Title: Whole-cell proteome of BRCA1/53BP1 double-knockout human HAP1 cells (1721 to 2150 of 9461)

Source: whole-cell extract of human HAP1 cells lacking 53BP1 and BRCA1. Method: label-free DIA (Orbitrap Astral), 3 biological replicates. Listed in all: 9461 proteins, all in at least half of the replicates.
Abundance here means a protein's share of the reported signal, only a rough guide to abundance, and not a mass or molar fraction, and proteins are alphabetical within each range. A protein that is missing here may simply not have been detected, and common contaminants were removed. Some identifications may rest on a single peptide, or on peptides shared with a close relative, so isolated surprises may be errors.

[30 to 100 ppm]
* AAAS, Aladin
* AASS, Alpha-aminoadipic semialdehyde synthase, mitochondrial
* ABCD3, ATP-binding cassette sub-family D member 3
* ACAD9, Complex I assembly factor ACAD9, mitochondrial
* ACADSB, Short/branched chain specific acyl-CoA dehydrogenase, mitochondrial
* ACOX1, Peroxisomal acyl-coenzyme A oxidase 1
* ACSL3, Fatty acid CoA ligase Acsl3
* ADD1/ADD2, Alpha-adducin
* ADPGK, ADP-dependent glucokinase
* AGFG1, Arf-GAP domain and FG repeat-containing protein 1
* AHCTF1, Protein ELYS
* AK4, Adenylate kinase 4, mitochondrial
* AK6, Adenylate kinase isoenzyme 6
* AKAP12, A-kinase anchor protein 12
* AKR1B10/AKR1B15, Aldo-keto reductase family 1 member B10
* ALDH6A1, Methylmalonate-semialdehyde/malonate-semialdehyde dehydrogenase [acylating], mitochondrial
* AP1B1, AP-1 complex subunit beta-1
* AP1M1/AP1M2, AP-1 complex subunit mu-1
* AP3D1, AP-3 complex subunit delta-1
* APOO, MICOS complex subunit MIC26
* ARGLU1, Arginine and glutamate-rich protein 1
* ARHGEF1, Rho guanine nucleotide exchange factor 1
* ARHGEF18, Rho guanine nucleotide exchange factor 18
* ARL8B, ADP-ribosylation factor-like protein 8B
* ASF1A/ASF1B, Histone chaperone ASF1A
* ATAD2, ATPase family AAA domain-containing protein 2
* ATP5IF1, ATPase inhibitor, mitochondrial
* ATP6AP1, V-type proton ATPase subunit S1
* ATP6V1H, V-type proton ATPase subunit H
* ATPAF1, ATP synthase mitochondrial F1 complex assembly factor 1
* AURKB, Aurora kinase B
* BASP1, Brain acid soluble protein 1
* BOLA2, BolA-like protein 2
* BPNT1, 3'(2'),5'-bisphosphate nucleotidase 1
* BRD4/BRD3, Bromodomain-containing protein 4
* BRI3BP, BRI3-binding protein
* BUD23, 18S rRNA (guanine-N(7))-methyltransferase
* C17orf75, Protein Njmu-R1
* C2CD4C, C2 calcium-dependent domain-containing protein 4C
* CAAP1, Caspase activity and apoptosis inhibitor 1
* CAB39L, Calcium-binding protein 39-like
* CAMK2D/CAMK2G/CAMK2B/…, Calcium/calmodulin-dependent protein kinase type II subunit delta
* CAPN2, Calpain-2 catalytic subunit
* CARMIL1, F-actin-uncapping protein LRRC16A
* CASP3, Caspase-3
* CAST, Calpastatin
* CD63, CD63 antigen
* CDK11B/CDK11A, Cyclin-dependent kinase 11B
* CDK5RAP3, CDK5 regulatory subunit-associated protein 3
* CDK7, Cyclin-dependent kinase 7
* CHAMP1, Chromosome alignment-maintaining phosphoprotein 1
* CHD7, Chromodomain-helicase-DNA-binding protein 7
* CHLSN, Protein cholesin
* CHMP2A, Charged multivesicular body protein 2a
* CHP1, Calcineurin B homologous protein 1
* CISD2, CDGSH iron-sulfur domain-containing protein 2
* CLPP, ATP-dependent Clp protease proteolytic subunit, mitochondrial
* CLPTM1, Putative lipid scramblase CLPTM1
* COA6, Cytochrome c oxidase assembly factor 6 homolog
* COG5, Conserved oligomeric Golgi complex subunit 5
* COLGALT1, Procollagen galactosyltransferase 1
* COMMD4, COMM domain-containing protein 4
* COPG2, Coatomer subunit gamma-2
* COX7A2, Cytochrome c oxidase subunit 7A2, mitochondrial
* CPNE1, Copine-1
* CPOX, Oxygen-dependent coproporphyrinogen-III oxidase, mitochondrial
* CPT1A, Carnitine O-palmitoyltransferase 1, liver isoform
* CPT2, Carnitine O-palmitoyltransferase 2, mitochondrial
* CPVL, Probable serine carboxypeptidase CPVL
* CSK, Tyrosine-protein kinase CSK
* CSNK1A1/CSNK1A1L, Casein kinase I isoform alpha
* CSNK2A2, Casein kinase II subunit alpha'
* CSTF2T/CSTF2, Cleavage stimulation factor subunit 2 tau variant
* CSTF3, Cleavage stimulation factor subunit 3
* CTBP2, C-terminal-binding protein 2
* CTH, Cystathionine gamma-lyase
* CUL3, Cullin-3
* CWC15, Spliceosome-associated protein CWC15 homolog
* CWC22, Pre-mRNA-splicing factor CWC22 homolog
* CYB5B, Cytochrome b5 type B
* CYFIP1/CYFIP2, Cytoplasmic FMR1-interacting protein 1
* CYP51A1, Lanosterol 14-alpha demethylase
* CYRIB, CYFIP-related Rac1 interactor B
* DAB2IP, Disabled homolog 2-interacting protein
* DAG1, Dystroglycan 1
* DAP3, Small ribosomal subunit protein mS29
* DBNL, Drebrin-like protein
* DCAF13, DDB1- and CUL4-associated factor 13
* DCK, Deoxycytidine kinase
* DCP1A, mRNA-decapping enzyme 1A
* DDRGK1, DDRGK domain-containing protein 1
* DDX24, ATP-dependent RNA helicase DDX24
* DDX47, Probable ATP-dependent RNA helicase DDX47
* DERA, Deoxyribose-phosphate aldolase
* DERPC, Decreased expression in renal and prostate cancer protein
* DHCR7, 7-dehydrocholesterol reductase
* DHRS7, Dehydrogenase/reductase SDR family member 7
* DHX35, Probable ATP-dependent RNA helicase DHX35
* DIABLO, Diablo IAP-binding mitochondrial protein
* DIMT1, Dimethyladenosine transferase
* DNAJC13, DnaJ homolog subfamily C member 13
* DNM3, Dynamin-3
* DNPEP, Aspartyl aminopeptidase
* DPM1, Dolichol-phosphate mannosyltransferase subunit 1
* DRAP1, Dr1-associated corepressor
* DTD1, D-aminoacyl-tRNA deacylase 1
* DUSP3, Dual specificity protein phosphatase 3
* DUSP9, Dual specificity protein phosphatase 9
* DYNLRB1/DYNLRB2, Dynein light chain roadblock-type 1
* EBNA1BP2, Probable rRNA-processing protein EBP2
* EFL1, Elongation factor-like GTPase 1
* EIF2B1, Translation initiation factor eIF2B subunit alpha
* EIF2B2, Translation initiation factor eIF2B subunit beta
* EIF2B3, Translation initiation factor eIF2B subunit gamma
* EIF2B5, Translation initiation factor eIF2B subunit epsilon
* EIF4G3, Eukaryotic translation initiation factor 4 gamma 3
* EPB41L3, Band 4.1-like protein 3
* ESYT1, Extended synaptotagmin-1
* FADS1, Acyl-CoA (8-3)-desaturase
* FAF1, FAS-associated factor 1
* FAF2, FAS-associated factor 2
* FAH, Fumarylacetoacetase
* FAM120A, Constitutive coactivator of PPAR-gamma-like protein 1
* FAM162A, Protein FAM162A
* FERMT2, Fermitin family homolog 2
* FLNC, Filamin-C
* FLOT1, Flotillin-1
* FN3K, Fructosamine-3-kinase
* FN3KRP, Ketosamine-3-kinase
* GABARAPL2, Gamma-aminobutyric acid receptor-associated protein-like 2
* GABPA, GA-binding protein alpha chain
* GADL1, Acidic amino acid decarboxylase GADL1
* GATAD2A/GATAD2B, Transcriptional repressor p66-alpha
* GCLC, Glutamate--cysteine ligase catalytic subunit
* GEMIN4, Gem-associated protein 4
* GGA1, ADP-ribosylation factor-binding protein GGA1
* GM2A, Ganglioside GM2 activator
* GNAQ/GNA11/GNA14, Guanine nucleotide-binding protein G(q) subunit alpha
* GOLGA3, Golgin subfamily A member 3
* GOLIM4, Golgi integral membrane protein 4
* GOLPH3, Golgi phosphoprotein 3
* GON7, EKC/KEOPS complex subunit GON7
* GPD1L, Glycerol-3-phosphate dehydrogenase 1-like protein
* GPD2, Glycerol-3-phosphate dehydrogenase, mitochondrial
* GPX4, Phospholipid hydroperoxide glutathione peroxidase GPX4
* H1-2, Histone H1.2
* HARS2/HARS1, Histidine--tRNA ligase, mitochondrial
* HBS1L, HBS1-like protein
* HEATR1, HEAT repeat-containing protein 1
* HEBP1, Heme-binding protein 1
* HECTD1, E3 ubiquitin-protein ligase HECTD1
* HEXB, Beta-hexosaminidase subunit beta
* HGH1, Protein HGH1 homolog
* HGS, Hepatocyte growth factor-regulated tyrosine kinase substrate
* HIBADH, 3-hydroxyisobutyrate dehydrogenase, mitochondrial
* HMBS, Porphobilinogen deaminase
* HP1BP3, Heterochromatin protein 1-binding protein 3
* HSDL2, Hydroxysteroid dehydrogenase-like protein 2
* HYPK, Huntingtin-interacting protein K
* IARS2, Isoleucine--tRNA ligase, mitochondrial
* IGBP1, Immunoglobulin-binding protein 1
* IGF2BP2, Insulin-like growth factor 2 mRNA-binding protein 2
* IMP3, U3 small nucleolar ribonucleoprotein protein IMP3
* IMPDH1, Inosine-5'-monophosphate dehydrogenase 1
* INTS3, Integrator complex subunit 3
* IPO9, Importin-9
* ISYNA1, Inositol-3-phosphate synthase 1
* JUP, Junction plakoglobin
* KGD4, Alpha-ketoglutarate dehydrogenase component 4
* KIAA2013, Uncharacterized protein KIAA2013
* KIF22, Kinesin-like protein KIF22
* KNSTRN, Small kinetochore-associated protein
* KNTC1, Kinetochore-associated protein 1
* KTN1, Kinectin
* LAMTOR3, Ragulator complex protein LAMTOR3
* LARP4, La-related protein 4
* LAS1L, Ribosomal biogenesis protein LAS1L
* LIMA1, LIM domain and actin-binding protein 1
* LIN7C/LIN7A, Protein lin-7 homolog C
* LSG1, Large subunit GTPase 1 homolog
* LSM1, U6 snRNA-associated Sm-like protein LSm1
* LSM12, Protein LSM12
* LSM7, U6 snRNA-associated Sm-like protein LSm7
* LSS, Lanosterol synthase
* MAGT1, Dolichyl-diphosphooligosaccharide--protein glycosyltransferase subunit MAGT1
* MAIP1, m-AAA protease-interacting protein 1, mitochondrial
* MAK16, Protein MAK16 homolog
* MAP2K4, Dual specificity mitogen-activated protein kinase kinase 4
* MAPRE2, Microtubule-associated protein RP/EB family member 2
* MAX, Protein max
* MBD3, Methyl-CpG-binding domain protein 3
* MCCC2, Methylcrotonoyl-CoA carboxylase beta chain, mitochondrial
* MCMBP, Mini-chromosome maintenance complex-binding protein
* MGA, MAX gene-associated protein
* MGST2, Microsomal glutathione S-transferase 2
* MLH1, DNA mismatch repair protein Mlh1
* MLLT11, Protein AF1q
* MMUT, Methylmalonyl-CoA mutase, mitochondrial
* MPC2, Mitochondrial pyruvate carrier 2
* MPDU1, Mannose-P-dolichol utilization defect 1 protein
* MPHOSPH10, U3 small nucleolar ribonucleoprotein protein MPP10
* MRE11, Double-strand break repair protein MRE11
* MRPL1, Large ribosomal subunit protein uL1m
* MRPL15, Large ribosomal subunit protein uL15m
* MRPL19, Large ribosomal subunit protein bL19m
* MRPL28, Large ribosomal subunit protein bL28m
* MRPL37, Large ribosomal subunit protein mL37
* MRPL46, Large ribosomal subunit protein mL46
* MRPL47, Large ribosomal subunit protein uL29m
* MRPL49, Large ribosomal subunit protein mL49
* MRPS2, Small ribosomal subunit protein uS2m
* MRPS21, Small ribosomal subunit protein bS21m
* MRPS23, Small ribosomal subunit protein mS23
* MRPS28, Small ribosomal subunit protein bS1m
* MRPS35, Small ribosomal subunit protein mS35
* MRPS7, Small ribosomal subunit protein uS7m
* MRRF, Ribosome-recycling factor, mitochondrial
* MSI1, RNA-binding protein Musashi homolog 1
* MSMO1, Methylsterol monooxygenase 1
* MTHFS, 5-formyltetrahydrofolate cyclo-ligase
* NAA25, N-alpha-acetyltransferase 25, NatB auxiliary subunit
* NAPA, Alpha-soluble NSF attachment protein
* NCBP2, Nuclear cap-binding protein subunit 2
* NCKAP1, Nck-associated protein 1
* NCOA5, Nuclear receptor coactivator 5
* NDUFA5, NADH dehydrogenase [ubiquinone] 1 alpha subcomplex subunit 5
* NDUFS6, NADH dehydrogenase [ubiquinone] iron-sulfur protein 6, mitochondrial
* NHLRC2, NHL repeat-containing protein 2
* NIP7, 60S ribosome subunit biogenesis protein NIP7 homolog
* NIPSNAP2, Protein NipSnap homolog 2
* NKRF, NF-kappa-B-repressing factor
* NLN, Neurolysin, mitochondrial
* NOB1, RNA-binding protein NOB1
* NOC4L, Nucleolar complex protein 4 homolog
* NOL9, Polynucleotide 5'-hydroxyl-kinase NOL9
* NOMO1/NOMO2/NOMO3, BOS complex subunit NOMO1
* NPC2, NPC intracellular cholesterol transporter 2
* NRBP1, Nuclear receptor-binding protein
* NSF, Vesicle-fusing ATPase
* NTPCR, Cancer-related nucleoside-triphosphatase
* NUBP1, Cytosolic Fe-S cluster assembly factor NUBP1
* NUCB2, Nucleobindin-2
* NUCKS1, Nuclear ubiquitous casein and cyclin-dependent kinase substrate 1
* NUDCD1, NudC domain-containing protein 1
* NUDT11/NUDT4B/NUDT4/…, Diphosphoinositol polyphosphate phosphohydrolase 3-beta
* NUFIP2, FMR1-interacting protein NUFIP2
* NUP107, Nuclear pore complex protein Nup107
* NUP153, Nuclear pore complex protein Nup153
* NUP160, Nuclear pore complex protein Nup160
* NUP188, Nucleoporin NUP188
* NUP205, Nuclear pore complex protein Nup205
* NUP54, Nucleoporin p54
* NUP85, Nuclear pore complex protein Nup85
* NUSAP1, Nucleolar and spindle-associated protein 1
* OCIAD1, OCIA domain-containing protein 1
* OGA, Protein O-GlcNAcase
* OPA1, Dynamin-like GTPase OPA1, mitochondrial
* OSBPL8, Oxysterol-binding protein-related protein 8
* OSBPL9, Oxysterol-binding protein-related protein 9
* OTUD6B, Deubiquitinase OTUD6B
* P4HA1, Prolyl 4-hydroxylase subunit alpha-1
* PAF1, RNA polymerase II-associated factor 1 homolog
* PCBD1, Pterin-4-alpha-carbinolamine dehydratase
* PCK2, Phosphoenolpyruvate carboxykinase [GTP], mitochondrial
* PCYOX1, Prenylcysteine oxidase 1
* PDCD11, Protein RRP5 homolog
* PDCD4, Programmed cell death protein 4
* PDE12, 2',5'-phosphodiesterase 12
* PDE5A, cGMP-specific 3',5'-cyclic phosphodiesterase
* PDHX, Pyruvate dehydrogenase protein X component, mitochondrial
* PDSS1, All trans-polyprenyl-diphosphate synthase PDSS1
* PEX14, Peroxisomal membrane protein PEX14
* PGM1, Phosphoglucomutase-1
* PGP, Glycerol-3-phosphate phosphatase
* PITRM1, Presequence protease, mitochondrial
* PLEKHA5, Pleckstrin homology domain-containing family A member 5
* PLGRKT, Plasminogen receptor (KT)
* PLOD1, Procollagen-lysine,2-oxoglutarate 5-dioxygenase 1
* PLPBP, Pyridoxal phosphate homeostasis protein
* PMM2, Phosphomannomutase 2
* PODXL, Podocalyxin
* POGLUT3, Protein O-glucosyltransferase 3
* POLA2, DNA polymerase alpha subunit B
* POLR1G, DNA-directed RNA polymerase I subunit RPA34
* POLR2A, DNA-directed RNA polymerase II subunit RPB1
* POLR2B, DNA-directed RNA polymerase II subunit RPB2
* POLR2F, DNA-directed RNA polymerases I, II, and III subunit RPABC2
* POLR2L, DNA-directed RNA polymerases I, II, and III subunit RPABC5
* POP1, Ribonucleases P/MRP protein subunit POP1
* PPIL3, Peptidyl-prolyl cis-trans isomerase-like 3
* PPP1R12A, Protein phosphatase 1 regulatory subunit 12A
* PPP3CA/PPP3CB, Protein phosphatase 3 catalytic subunit alpha
* PPP4C, Serine/threonine-protein phosphatase 4 catalytic subunit
* PPT1, Palmitoyl-protein thioesterase 1
* PRIM1, DNA primase small subunit
* PRKACA/PRKACB/PRKACG, cAMP-dependent protein kinase catalytic subunit alpha
* PRPF38B, Pre-mRNA-splicing factor 38B
* PRPSAP1, Phosphoribosyl pyrophosphate synthase-associated protein 1
* PRRC2C, Protein PRRC2C
* PSMD9, 26S proteasome non-ATPase regulatory subunit 9
* PSMG2, Proteasome assembly chaperone 2
* PTCD3, Small ribosomal subunit protein mS39
* PTGR1, Prostaglandin reductase 1
* PTRH2, Peptidyl-tRNA hydrolase 2, mitochondrial
* PUS1, Pseudouridylate synthase 1 homolog
* PYCR2, Pyrroline-5-carboxylate reductase 2
* RAB5A, Ras-related protein Rab-5A
* RAB5B, Ras-related protein Rab-5B
* RABGGTB, Geranylgeranyl transferase type-2 subunit beta
* RABL6, Rab-like protein 6
* RAD23A, UV excision repair protein RAD23 homolog A
* RAD50, DNA repair protein RAD50
* RAI1, Retinoic acid-induced protein 1
* RANBP3, Ran-binding protein 3
* RAP1GAP2, Rap1 GTPase-activating protein 2
* RB1, Retinoblastoma-associated protein
* RBM10, RNA-binding protein 10
* RBM15, RNA-binding protein 15
* RBM17, Splicing factor 45
* RBM26, RNA-binding protein 26
* RBP1, Retinol-binding protein 1
* RFC4, Replication factor C subunit 4
* RHEB, GTP-binding protein Rheb
* RHOT2, Mitochondrial Rho GTPase 2
* RIDA, 2-iminobutanoate/2-iminopropanoate deaminase
* RIF1, Telomere-associated protein RIF1
* RNF2/RING1, E3 ubiquitin-protein ligase RING2
* ROCK1, Rho-associated protein kinase 1
* RPRD1A, Regulation of nuclear pre-mRNA domain-containing protein 1A
* RRP1, Ribosomal RNA processing protein 1 homolog A
* RRS1, Ribosome biogenesis regulatory protein homolog
* RSU1, Ras suppressor protein 1
* SACS, Sacsin
* SCAMP1, Secretory carrier-associated membrane protein 1
* SCARB2, Lysosome membrane protein 2
* SCO1, Protein SCO1 homolog, mitochondrial
* SCP2, Sterol carrier protein 2
* SCRN1, Secernin-1
* SDCBP, Syntenin-1
* SDF4, 45 kDa calcium-binding protein
* SEC24B/SEC24A, Protein transport protein Sec24B
* SEC24C, Protein transport protein Sec24C
* SEC62, Translocation protein SEC62
* SEC63, Translocation protein SEC63 homolog
* SEPTIN11, Septin-11
* SF3B4, Splicing factor 3B subunit 4
* SH3BGRL, Adapter SH3BGRL
* SH3BGRL3, SH3 domain-binding glutamic acid-rich-like protein 3
* SIN3A, Paired amphipathic helix protein Sin3a
* SKIC3, Superkiller complex protein 3
* SLC16A3, Monocarboxylate transporter 4
* SLC25A10, Mitochondrial dicarboxylate carrier
* SLC25A13, Electrogenic aspartate/glutamate antiporter SLC25A13, mitochondrial
* SLC25A4, ADP/ATP translocase 1
* SLC2A1, Solute carrier family 2, facilitated glucose transporter member 1
* SLC4A7, Sodium bicarbonate cotransporter 3
* SMAD3/SMAD2/SMAD9, Mothers against decapentaplegic homolog 3
* SMARCA1, SWI/SNF-related matrix-associated actin-dependent regulator of chromatin subfamily A member 1
* SMARCA4, SWI/SNF-related matrix-associated actin-dependent regulator of chromatin subfamily A member 4
* SMNDC1, Survival of motor neuron-related-splicing factor 30
* SNAP23, Synaptosomal-associated protein 23
* SNCA, Alpha-synuclein
* SNX5, Sorting nexin-5
* SPTLC1, Serine palmitoyltransferase 1
* SQSTM1, Sequestosome-1
* SRP54, Signal recognition particle subunit SRP54
* SRPRA, Signal recognition particle receptor subunit alpha
* SSR3, Translocon-associated protein subunit gamma
* STAG2, Cohesin subunit SA-2
* STAT1, Signal transducer and activator of transcription 1-alpha/beta
* STOM, Stomatin
* STX7, Syntaxin-7
* SUN1, SUN domain-containing protein 1
* SYNJ2BP, Synaptojanin-2-binding protein
* TACC3, Transforming acidic coiled-coil-containing protein 3
* TAF6, Transcription initiation factor TFIID subunit 6
* TAX1BP3, Tax1-binding protein 3
* TBCE, Tubulin-specific chaperone E
* TBL2, Transducin beta-like protein 2
* TBL3, Transducin beta-like protein 3
* TBRG4, FAST kinase domain-containing protein 4
* THADA, tRNA (32-2'-O)-methyltransferase regulator THADA
* TIMM23/TIMM23B, Mitochondrial import inner membrane translocase subunit Tim23
* TMCO1, Calcium load-activated calcium channel
* TMEM43, Transmembrane protein 43
* TNPO3, Transportin-3
* TRAPPC8, Trafficking protein particle complex subunit 8
* TRIM22, E3 ubiquitin-protein ligase TRIM22
* TRIM9, E3 ubiquitin-protein ligase TRIM9
* TRIR, Telomerase RNA component interacting RNase
* TRMT1L, tRNA (guanine(27)-N(2))-dimethyltransferase
* TSEN2, tRNA-splicing endonuclease subunit Sen2
* TSR1, Pre-rRNA-processing protein TSR1 homolog
* TSR2, Pre-rRNA-processing protein TSR2 homolog
* TTC1, Tetratricopeptide repeat protein 1
* TTC4, Tetratricopeptide repeat protein 4
* TXLNA, Alpha-taxilin
* UAP1, UDP-N-acetylhexosamine pyrophosphorylase
* UBA3, NEDD8-activating enzyme E1 catalytic subunit
* UBA5, Ubiquitin-like modifier-activating enzyme 5
* UBA6, Ubiquitin-like modifier-activating enzyme 6
* UBAP2, Ubiquitin-associated protein 2
* UBE2D4/UBE2D1, Ubiquitin-conjugating enzyme E2 D4
* UBE2O, (E3-independent) E2 ubiquitin-conjugating enzyme
* UBE3A, Ubiquitin-protein ligase E3A
* UBLCP1, Ubiquitin-like domain-containing CTD phosphatase 1
* UBR4, E3 ubiquitin-protein ligase UBR4
* UCK1, Uridine-cytidine kinase 1
* UFC1, Ubiquitin-fold modifier-conjugating enzyme 1
* UFD1, Ubiquitin recognition factor in ER-associated degradation protein 1
* UNC45A, Protein unc-45 homolog A
* USP10, Ubiquitin carboxyl-terminal hydrolase 10
* USP24, Ubiquitin carboxyl-terminal hydrolase 24
* USP47, Ubiquitin carboxyl-terminal hydrolase 47
* UTP15, U3 small nucleolar RNA-associated protein 15 homolog
* VPS4A, Vacuolar protein sorting-associated protein 4A
* WASL, Actin nucleation-promoting factor WASL
* WDR3, WD repeat-containing protein 3
* WDR5, WD repeat-containing protein 5
* WDR82, WD repeat-containing protein 82
* YKT6, Synaptobrevin homolog YKT6
* YLPM1, YLP motif-containing protein 1
* YY1, Transcriptional repressor protein YY1
* ZC3H18, Zinc finger CCCH domain-containing protein 18
* ZC3HAV1, Zinc finger CCCH-type antiviral protein 1
* ZFR, Zinc finger RNA-binding protein
* ZNF622, Cytoplasmic 60S subunit biogenesis factor ZNF622
* ZNF638, Zinc finger protein 638
* ZPR1, Zinc finger protein ZPR1
* ZRANB2, Zinc finger Ran-binding domain-containing protein 2